## Danio rerio atrx (DNA helicase)

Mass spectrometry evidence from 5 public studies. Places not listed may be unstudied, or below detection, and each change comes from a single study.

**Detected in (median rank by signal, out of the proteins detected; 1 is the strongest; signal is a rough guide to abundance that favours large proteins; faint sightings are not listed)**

- PAC2 cells: #1800 of 6400 (1 study)
- embryo: #2400 of 5700 (2 studies, 2300 to 2400)
- larval trunk: #3400 of 5700 (1 study)
- atrium: #3300 of 5300 (1 study)
- ventricle: #3300 of 5000 (1 study)